# Cavia porcellus Sodium/potassium-transporting ATPase subunit alpha (Atp1a3)

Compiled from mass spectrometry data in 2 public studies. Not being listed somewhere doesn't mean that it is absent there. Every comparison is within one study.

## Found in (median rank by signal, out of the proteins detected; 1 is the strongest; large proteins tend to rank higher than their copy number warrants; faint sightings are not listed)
- retina	no. 54 of 6600 (1 study)
- cochlea	no. 100 of 1300 (1 study)
- choroid	no. 1400 of 6700 (1 study)
- sclera	no. 2700 of 6100 (1 study)